Danio rerio cyp46a1.4, cytochrome P450, family 46, subfamily A, polypeptide 2

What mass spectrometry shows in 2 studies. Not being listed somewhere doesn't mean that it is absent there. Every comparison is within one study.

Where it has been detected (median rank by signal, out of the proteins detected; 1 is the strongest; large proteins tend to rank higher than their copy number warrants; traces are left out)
  liver; no. 490 of 5200 (1 study)
  atrium; no. 1200 of 5300 (1 study)
  ventricle; no. 1400 of 5000 (1 study)